PA0328 – Autotransporter domain-containing protein, Pseudomonas aeruginosa [Q9I6G3]

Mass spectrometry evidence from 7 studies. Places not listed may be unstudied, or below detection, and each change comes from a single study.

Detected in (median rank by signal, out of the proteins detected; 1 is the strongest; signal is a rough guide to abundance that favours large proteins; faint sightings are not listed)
* cultured cells  rank 1700 of 3300 (5 studies, 1400 to 2400)
* cultured cells (Pseudomonas aeruginosa with Pseudomonas phage phiKZ)  rank 1800 of 3300 (1 study)

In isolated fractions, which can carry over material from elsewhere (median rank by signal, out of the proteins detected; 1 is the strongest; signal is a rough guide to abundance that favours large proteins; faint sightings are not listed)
* cultured cells, membranes  rank 94 of 430 (1 study)

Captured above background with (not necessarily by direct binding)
* probe-labelled, biotin-enriched proteins from Pseudomonas aeruginosa PAO1 cells | heme probe IW02 vs DMSO | 3.6x (n=4)